# t-SNARE coiled-coil homology domain-containing protein (VIT_14s0068g00800), Vitis vinifera

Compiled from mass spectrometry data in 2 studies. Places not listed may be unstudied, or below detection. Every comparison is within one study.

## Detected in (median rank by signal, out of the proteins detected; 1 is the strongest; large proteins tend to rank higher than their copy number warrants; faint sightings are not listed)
  leaf petiole	no. 400 of 3900 (1 study)
  leaf petiole (Vitis vinifera with Grapevine red blotch virus)	no. 460 of 4000 (1 study)

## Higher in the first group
  berry mesocarp of Niagara Rosada grapevine | post-veraison vs pre-veraison | 2.1x (n=3)
  berry mesocarp of Niagara Rosada grapevine | post-veraison vs veraison | 2x (n=3)